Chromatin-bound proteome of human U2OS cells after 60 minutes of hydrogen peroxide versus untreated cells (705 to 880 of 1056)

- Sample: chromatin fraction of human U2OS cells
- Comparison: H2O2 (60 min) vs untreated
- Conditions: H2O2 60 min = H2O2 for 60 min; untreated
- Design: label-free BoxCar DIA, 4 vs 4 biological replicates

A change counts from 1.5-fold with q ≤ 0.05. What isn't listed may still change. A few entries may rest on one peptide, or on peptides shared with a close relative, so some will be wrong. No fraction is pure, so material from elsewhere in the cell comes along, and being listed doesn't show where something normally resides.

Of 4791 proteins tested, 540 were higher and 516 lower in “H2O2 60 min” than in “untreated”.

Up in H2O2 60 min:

| Gene name | Name | Fold | Consistent replicates | q |
| --- | --- | --- | --- | --- |
| NUDC | Nuclear migration protein nudC | 1.8x | 4/4 | 0.001 |
| TAF15 | TATA-binding protein-associated factor 2N | 1.8x | 4/4 | 0.002 |
| FH | Fumarate hydratase, mitochondrial | 1.8x | 4/4 | 0.02 |
| NAPG | Gamma-soluble NSF attachment protein | 1.8x | 4/4 | 0.01 |
| EIF2AK2 | Interferon-induced, double-stranded RNA-activated protein kinase | 1.8x | 4/4 | 0.0002 |
| CS | Citrate synthase, mitochondrial | 1.8x | 4/4 | 0.002 |
| COQ8B | Atypical kinase COQ8B, mitochondrial | 1.8x | 4/4 | 0.005 |
| SNAPC4 | snRNA-activating protein complex subunit 4 | 1.8x | 4/4 | 0.02 |
| HSPA4 | Heat shock 70 kDa protein 4 | 1.7x | 4/4 | 0.0009 |
| ACO2 | Aconitate hydratase, mitochondrial | 1.7x | 4/4 | 0.005 |
| CHAF1B | Chromatin assembly factor 1 subunit B | 1.7x | 4/4 | 0.001 |
| SRRM1 | Serine/arginine repetitive matrix protein 1 | 1.7x | 4/4 | 0.004 |
| CYRIB | CYFIP-related Rac1 interactor B | 1.7x | 4/4 | 0.02 |
| POLR2D | DNA-directed RNA polymerase II subunit RPB4 | 1.7x | 4/4 | 0.04 |
| SPINDOC | Spindlin interactor and repressor of chromatin-binding protein | 1.7x | 4/4 | 0.01 |
| PUS1 | Pseudouridylate synthase 1 homolog | 1.7x | 4/4 | 0.004 |
| TMOD3 | Tropomodulin-3 | 1.7x | 4/4 | 0.001 |
| CADM1 | Cell adhesion molecule 1 | 1.7x | 4/4 | 0.03 |
| MEAF6 | Chromatin modification-related protein MEAF6 | 1.7x | 4/4 | 0.004 |
| BABAM1 | BRISC and BRCA1-A complex member 1 | 1.7x | 4/4 | 0.03 |
| PTCD1 | Pentatricopeptide repeat-containing protein 1, mitochondrial | 1.7x | 4/4 | 0.002 |
| NTHL1 | Endonuclease III-like protein 1 | 1.7x | 4/4 | 0.01 |
| TAGLN2 | Transgelin-2 | 1.7x | 4/4 | 0.0002 |
| ARPC4 | Actin-related protein 2/3 complex subunit 4 | 1.7x | 4/4 | 4e-05 |
| GRWD1 | Glutamate-rich WD repeat-containing protein 1 | 1.7x | 4/4 | 3e-05 |
| AP3D1 | AP-3 complex subunit delta-1 | 1.7x | 4/4 | 0.03 |
| VAT1 | Synaptic vesicle membrane protein VAT-1 homolog | 1.7x | 4/4 | 0.005 |
| MTG2 | Mitochondrial ribosome-associated GTPase 2 | 1.7x | 4/4 | 0.02 |
| MCAT | Malonyl-CoA-acyl carrier protein transacylase, mitochondrial | 1.7x | 4/4 | 0.003 |
| HSPD1 | 60 kDa heat shock protein, mitochondrial | 1.7x | 4/4 | 0.0004 |
| RFC4 | Replication factor C subunit 4 | 1.7x | 4/4 | 0.0001 |
| ABT1 | Activator of basal transcription 1 | 1.7x | 4/4 | 0.001 |
| ATP6V1G1 | V-type proton ATPase subunit G 1 | 1.7x | 4/4 | 0.03 |
| NOP10 | H/ACA ribonucleoprotein complex subunit 3 | 1.7x | 4/4 | 0.01 |
| NDUFAB1 | Acyl carrier protein, mitochondrial | 1.7x | 4/4 | 0.03 |
| SMU1 | WD40 repeat-containing protein SMU1 | 1.7x | 4/4 | 0.0003 |
| SIRT6 | NAD-dependent protein deacylase sirtuin-6 | 1.7x | 4/4 | 0.002 |
| PNO1 | RNA-binding protein PNO1 | 1.7x | 4/4 | 0.0003 |
| SF3B4 | Splicing factor 3B subunit 4 | 1.7x | 4/4 | 0.002 |
| DHRS2 | Dehydrogenase/reductase SDR family member 2, mitochondrial | 1.7x | 4/4 | 0.004 |
| CAPZA1 | F-actin-capping protein subunit alpha-1 | 1.7x | 4/4 | 2e-05 |
| VCL | Vinculin | 1.7x | 4/4 | 0.0005 |
| LGALS1 | Galectin-1 | 1.7x | 4/4 | 0.0002 |
| MALSU1 | Mitochondrial assembly of ribosomal large subunit protein 1 | 1.7x | 4/4 | 0.03 |
| ZNF668 | Zinc finger protein 668 | 1.7x | 4/4 | 0.02 |
| SHOC2 | Leucine-rich repeat protein SHOC-2 | 1.7x | 4/4 | 0.002 |
| WDR46 | WD repeat-containing protein 46 | 1.7x | 4/4 | 0.0005 |
| FUBP1 | Far upstream element-binding protein 1 | 1.7x | 4/4 | 0.008 |
| YWHAH | 14-3-3 protein eta | 1.7x | 4/4 | 0.0007 |
| PRCP | Lysosomal Pro-X carboxypeptidase | 1.7x | 4/4 | 0.02 |
| NEU1 | Sialidase-1 | 1.7x | 4/4 | 0.0007 |
| TNKS1BP1 | 182 kDa tankyrase-1-binding protein | 1.7x | 4/4 | 3e-05 |
| NOP14 | Nucleolar protein 14 | 1.7x | 4/4 | 0.005 |
| PVR | Poliovirus receptor | 1.7x | 4/4 | 0.02 |
| APOBEC3B | DNA dC->dU-editing enzyme APOBEC-3B | 1.7x | 4/4 | 0.0006 |
| ATP6V1B2 | V-type proton ATPase subunit B, brain isoform | 1.7x | 4/4 | 0.002 |
| INTS14 | Integrator complex subunit 14 | 1.7x | 4/4 | 0.0007 |
| SF3B5 | Splicing factor 3B subunit 5 | 1.7x | 4/4 | 0.02 |
| NECTIN2 | Nectin-2 | 1.7x | 4/4 | 0.04 |
| RCL1 | RNA 3'-terminal phosphate cyclase-like protein | 1.7x | 4/4 | 0.0007 |
| SRSF7 | Serine/arginine-rich splicing factor 7 | 1.7x | 4/4 | 4e-05 |
| COPG1 | Coatomer subunit gamma-1 | 1.7x | 4/4 | 0.004 |
| DNAJA3 | DnaJ homolog subfamily A member 3, mitochondrial | 1.7x | 4/4 | 0.0006 |
| NSL1 | Kinetochore-associated protein NSL1 homolog | 1.7x | 4/4 | 0.0007 |
| GSN | Gelsolin | 1.7x | 4/4 | 0.006 |
| RNMT | mRNA cap guanine-N(7) methyltransferase | 1.6x | 4/4 | 0.0004 |
| INTS2 | Integrator complex subunit 2 | 1.6x | 4/4 | 0.003 |
| UBTF | Nucleolar transcription factor 1 | 1.6x | 4/4 | 0.0005 |
| PYCR2 | Pyrroline-5-carboxylate reductase 2 | 1.6x | 4/4 | 0.01 |
| RPL29 | Large ribosomal subunit protein eL29 | 1.6x | 4/4 | 0.005 |
| OLA1 | Obg-like ATPase 1 | 1.6x | 4/4 | 0.005 |
| YWHAG | 14-3-3 protein gamma | 1.6x | 4/4 | 0.0004 |
| CDYL2 | Chromodomain Y-like protein 2 | 1.6x | 4/4 | 0.001 |
| MAGEA4 | Melanoma-associated antigen 4 | 1.6x | 4/4 | 0.01 |
| CALM1/CALM2/CALM3 | Calmodulin-1 | 1.6x | 4/4 | 0.001 |
| GSPT2 | Eukaryotic peptide chain release factor GTP-binding subunit ERF3B | 1.6x | 2/2 | 0.03 |
| KRT8 | Keratin, type II cytoskeletal 8 | 1.6x | 4/4 | 0.002 |
| PC | Pyruvate carboxylase, mitochondrial | 1.6x | 4/4 | 0.03 |
| CCT8 | T-complex protein 1 subunit theta | 1.6x | 4/4 | 0.01 |
| TKT | Transketolase | 1.6x | 4/4 | 0.03 |
| WBP11 | WW domain-binding protein 11 | 1.6x | 4/4 | 0.0002 |
| MRTO4 | mRNA turnover protein 4 homolog | 1.6x | 4/4 | 0.0003 |
| MGME1 | Mitochondrial genome maintenance exonuclease 1 | 1.6x | 4/4 | 0.003 |
| ARHGAP11A | Rho GTPase-activating protein 11A | 1.6x | 4/4 | 0.04 |
| CTSA | Lysosomal protective protein | 1.6x | 4/4 | 0.006 |
| YTHDC1 | YTH domain-containing protein 1 | 1.6x | 4/4 | 8e-05 |
| MYBBP1A | Myb-binding protein 1A | 1.6x | 4/4 | 0.0005 |
| SUV39H1 | Histone-lysine N-methyltransferase SUV39H1 | 1.6x | 4/4 | 0.0001 |

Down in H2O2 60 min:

| Symbol | Protein name | Fold | Consistent replicates | q |
| --- | --- | --- | --- | --- |
| ANKLE2 | Ankyrin repeat and LEM domain-containing protein 2 | 1.6x | 4/4 | 0.04 |
| RSBN1 | Lysine-specific demethylase 9 | 1.6x | 4/4 | 0.002 |
| NCAPH2 | Condensin-2 complex subunit H2 | 1.6x | 4/4 | 0.01 |
| USP10 | Ubiquitin carboxyl-terminal hydrolase 10 | 1.6x | 4/4 | 0.0003 |
| SCARF2 | Scavenger receptor class F member 2 | 1.6x | 4/4 | 0.004 |
| ELP3 | Elongator complex protein 3 | 1.6x | 4/4 | 0.009 |
| MICAL3 | [F-actin]-monooxygenase MICAL3 | 1.6x | 3/3 | 0.03 |
| GDI2 | Rab GDP dissociation inhibitor beta | 1.6x | 4/4 | 0.05 |
| MARS1 | Methionine--tRNA ligase, cytoplasmic | 1.6x | 4/4 | 0.03 |
| GLG1 | Golgi apparatus protein 1 | 1.6x | 4/4 | 0.0002 |
| KANSL1 | KAT8 regulatory NSL complex subunit 1 | 1.6x | 4/4 | 0.001 |
| CDKAL1 | Threonylcarbamoyladenosine tRNA methylthiotransferase | 1.6x | 4/4 | 0.003 |
| ITSN2 | Intersectin-2 | 1.6x | 4/4 | 0.0007 |
| VTI1B | Vesicle transport through interaction with t-SNAREs homolog 1B | 1.6x | 4/4 | 0.008 |
| CCDC22 | Coiled-coil domain-containing protein 22 | 1.6x | 4/4 | 0.005 |
| ZFHX3/ZFHX4 | Zinc finger homeobox protein 3 | 1.6x | 4/4 | 0.01 |
| DHX29 | ATP-dependent RNA helicase DHX29 | 1.6x | 4/4 | 0.001 |
| KIF5C/KIF5B/KIF5A | Kinesin heavy chain isoform 5C | 1.6x | 4/4 | 0.002 |
| KLC2 | Kinesin light chain 2 | 1.6x | 4/4 | 0.001 |
| PRCC | Proline-rich protein PRCC | 1.6x | 4/4 | 0.008 |
| NSRP1 | Nuclear speckle splicing regulatory protein 1 | 1.6x | 4/4 | 0.0003 |
| ZBTB2 | Zinc finger and BTB domain-containing protein 2 | 1.6x | 4/4 | 0.003 |
| NDUFV1 | NADH dehydrogenase [ubiquinone] flavoprotein 1, mitochondrial | 1.6x | 4/4 | 0.0002 |
| KIF13B | Kinesin-like protein KIF13B | 1.6x | 4/4 | 0.03 |
| WRN | Bifunctional 3'-5' exonuclease/ATP-dependent helicase WRN | 1.6x | 4/4 | 0.004 |
| ZNF516 | Zinc finger protein 516 | 1.6x | 4/4 | 0.007 |
| CLINT1 | Clathrin interactor 1 | 1.6x | 4/4 | 0.0006 |
| CLOCK | Circadian locomoter output cycles protein kaput | 1.6x | 4/4 | 0.02 |
| POLA1 | DNA polymerase alpha catalytic subunit | 1.6x | 4/4 | 0.001 |
| MACF1 | Microtubule-actin cross-linking factor 1, isoforms 1/2/3/4/5 | 1.6x | 4/4 | 0.0003 |
| KIF14 | Kinesin-like protein KIF14 | 1.6x | 4/4 | 0.001 |
| STK10 | Serine/threonine-protein kinase 10 | 1.6x | 4/4 | 0.01 |
| FNBP1L | Formin-binding protein 1-like | 1.6x | 4/4 | 0.004 |
| QARS1 | Glutamine--tRNA ligase | 1.6x | 4/4 | 0.0007 |
| TAF1 | Transcription initiation factor TFIID subunit 1 | 1.6x | 4/4 | 0.0007 |
| TNC | Tenascin | 1.6x | 4/4 | 0.02 |
| CKAP4 | Cytoskeleton-associated protein 4 | 1.6x | 4/4 | 0.0005 |
| TXNDC9 | Thioredoxin domain-containing protein 9 | 1.6x | 4/4 | 0.005 |
| ZEB1 | Zinc finger E-box-binding homeobox 1 | 1.6x | 4/4 | 0.03 |
| MED14 | Mediator of RNA polymerase II transcription subunit 14 | 1.6x | 4/4 | 0.0006 |
| ATXN2L | Ataxin-2-like protein | 1.6x | 4/4 | 0.006 |
| MED23 | Mediator of RNA polymerase II transcription subunit 23 | 1.6x | 4/4 | 0.0003 |
| MED6 | Mediator of RNA polymerase II transcription subunit 6 | 1.6x | 4/4 | 0.0003 |
| SLC4A7 | Sodium bicarbonate cotransporter 3 | 1.6x | 4/4 | 0.05 |
| CAMK2D | Calcium/calmodulin-dependent protein kinase type II subunit delta | 1.6x | 4/4 | 0.0006 |
| HEXA | Beta-hexosaminidase subunit alpha | 1.6x | 4/4 | 0.03 |
| PRDX2/PRDX1 | Peroxiredoxin-2 | 1.6x | 4/4 | 0.0006 |
| NDUFB4 | NADH dehydrogenase [ubiquinone] 1 beta subcomplex subunit 4 | 1.6x | 4/4 | 0.02 |
| SIN3B | Paired amphipathic helix protein Sin3b | 1.6x | 4/4 | 0.002 |
| FASN | Fatty acid synthase | 1.6x | 4/4 | 0.02 |
| ETV6 | Transcription factor ETV6 | 1.6x | 4/4 | 0.0005 |
| MCM4 | DNA replication licensing factor MCM4 | 1.6x | 4/4 | 0.0002 |
| WFS1 | Wolframin | 1.6x | 4/4 | 0.003 |
| ANKRD20A4P/ANKRD20A2P/ANKRD20A1/… | Putative ankyrin repeat domain-containing protein 20A4 | 1.6x | 4/4 | 0.04 |
| TAF5L | TAF5-like RNA polymerase II p300/CBP-associated factor-associated factor 65 kDa subunit 5L | 1.6x | 4/4 | 0.006 |
| CIT | Citron Rho-interacting kinase | 1.6x | 4/4 | 0.0004 |
| COPB2 | Coatomer subunit beta' | 1.6x | 4/4 | 0.003 |
| PHF3 | PHD finger protein 3 | 1.6x | 4/4 | 0.0002 |
| AIMP2 | Aminoacyl tRNA synthase complex-interacting multifunctional protein 2 | 1.6x | 4/4 | 0.002 |
| SCAF8 | SR-related and CTD-associated factor 8 | 1.6x | 4/4 | 0.0003 |
| EPS15L1 | Epidermal growth factor receptor substrate 15-like 1 | 1.6x | 4/4 | 0.001 |
| STRN3 | Striatin-3 | 1.6x | 4/4 | 0.02 |
| TENM4/TENM3 | Teneurin-4 | 1.6x | 4/4 | 0.05 |
| TMED5 | Transmembrane emp24 domain-containing protein 5 | 1.6x | 4/4 | 0.03 |
| ARHGEF1 | Rho guanine nucleotide exchange factor 1 | 1.6x | 4/4 | 0.003 |
| RRAGC | Ras-related GTP-binding protein C | 1.6x | 4/4 | 0.006 |
| GAPVD1 | GTPase-activating protein and VPS9 domain-containing protein 1 | 1.6x | 4/4 | 0.04 |
| ZNF217 | Zinc finger protein 217 | 1.6x | 4/4 | 0.009 |
| NMD3 | 60S ribosomal export protein NMD3 | 1.6x | 4/4 | 0.02 |
| ZNF654 | Zinc finger protein 654 | 1.6x | 4/4 | 0.008 |
| GOLGA2 | Golgin subfamily A member 2 | 1.6x | 4/4 | 0.03 |
| EIF3K | Eukaryotic translation initiation factor 3 subunit K | 1.5x | 4/4 | 0.0007 |
| INPPL1 | Phosphatidylinositol 3,4,5-trisphosphate 5-phosphatase 2 | 1.5x | 4/4 | 0.01 |
| TARS2 | Threonine--tRNA ligase, mitochondrial | 1.5x | 4/4 | 0.002 |
| EEF1B2 | Elongation factor 1-beta | 1.5x | 4/4 | 0.007 |
| P4HA1 | Prolyl 4-hydroxylase subunit alpha-1 | 1.5x | 4/4 | 0.0002 |
| UPF1 | Regulator of nonsense transcripts 1 | 1.5x | 4/4 | 0.0001 |
| PBXIP1 | Pre-B-cell leukemia transcription factor-interacting protein 1 | 1.5x | 4/4 | 0.05 |
| TACC1 | Transforming acidic coiled-coil-containing protein 1 | 1.5x | 4/4 | 0.007 |
| SMAD2 | Mothers against decapentaplegic homolog 2 | 1.5x | 4/4 | 0.005 |
| TRIM22 | E3 ubiquitin-protein ligase TRIM22 | 1.5x | 4/4 | 0.002 |
| P3H2 | Prolyl 3-hydroxylase 2 | 1.5x | 4/4 | 0.02 |
| ARHGAP5 | Rho GTPase-activating protein 5 | 1.5x | 4/4 | 0.002 |
| PDZD8 | PDZ domain-containing protein 8 | 1.5x | 4/4 | 0.04 |
| OXSR1 | Serine/threonine-protein kinase OSR1 | 1.5x | 4/4 | 0.03 |
| POLR1H | DNA-directed RNA polymerase I subunit RPA12 | 1.5x | 4/4 | 0.03 |
| PCGF6 | Polycomb group RING finger protein 6 | 1.5x | 4/4 | 0.006 |
| CHP1 | Calcineurin B homologous protein 1 | 1.5x | 4/4 | 0.003 |